== lin-61 (Protein lin-61), Caenorhabditis elegans ==

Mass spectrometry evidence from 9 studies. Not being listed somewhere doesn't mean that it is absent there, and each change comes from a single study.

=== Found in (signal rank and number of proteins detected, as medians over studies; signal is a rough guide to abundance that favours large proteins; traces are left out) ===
• L4 larva — rank 2700 of 6000 (1 study)
• whole animal — rank 2900 of 5500 (2 studies, 2800 to 2900)
• whole body — rank 3100 of 5700 (2 studies, 3000 to 3100)
• whole organism — rank 3100 of 5200 (2 studies, 2800 to 3300)

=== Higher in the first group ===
• insoluble protein aggregates from Caenorhabditis elegans | day 6 vs day 0, wild type | 1.7-fold (n=3)

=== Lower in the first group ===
• soluble fraction of lysate from non-synchronized hsp-17 deletion Caenorhabditis elegans heated at 37 °C | added Sip1 vs no added chaperone | 2.7-fold (n=4)